**FNDC3A – Uncharacterized protein, Cavia porcellus [H0V1I0]**

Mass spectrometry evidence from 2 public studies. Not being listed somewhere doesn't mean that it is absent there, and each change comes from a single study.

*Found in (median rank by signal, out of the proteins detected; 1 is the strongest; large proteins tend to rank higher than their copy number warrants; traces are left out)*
- sclera — #870 of 6100 (1 study)
- choroid — #1600 of 6700 (1 study)

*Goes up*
- aortic constriction plus isoproterenol heart failure vs sham control — left ventricle free wall of guinea pig hearts — 1.4x (n=4)